## Schizosaccharomyces pombe SPAC11E3.14 – Uncharacterized protein C11E3.14

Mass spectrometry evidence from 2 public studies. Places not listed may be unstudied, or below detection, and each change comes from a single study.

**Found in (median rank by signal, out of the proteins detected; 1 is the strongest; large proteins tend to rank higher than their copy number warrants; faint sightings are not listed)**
* cultured cells; no. 1400 of 3600 (1 study)

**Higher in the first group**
* phosphate-free medium for 8 h vs before starvation [Schizosaccharomyces pombe whole-cell lysates]: 1.4×
* phosphate-free medium for 12 h vs before starvation [Schizosaccharomyces pombe whole-cell lysates]: 1.4×
* phosphate-free medium for 24 h vs before starvation [Schizosaccharomyces pombe whole-cell lysates]: 2×